Title: VIT_03s0038g04670 NmrA-like domain-containing protein in Vitis vinifera

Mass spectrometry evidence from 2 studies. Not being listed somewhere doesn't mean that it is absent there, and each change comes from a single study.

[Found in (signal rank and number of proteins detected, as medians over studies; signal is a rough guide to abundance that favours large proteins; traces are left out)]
- leaf petiole	rank 42 of 3900 (1 study)
- leaf petiole (Vitis vinifera with Grapevine red blotch virus)	rank 44 of 4000 (1 study)
- leaf	rank 69 of 2900 (1 study)
- leaf (Vitis vinifera with Grapevine red blotch virus)	rank 73 of 3000 (1 study)
- young leaf	rank 140 of 2400 (1 study)
- young leaf (Vitis vinifera with Grapevine red blotch virus)	rank 150 of 2400 (1 study)
- berry mesocarp	rank 160 of 1400 (1 study)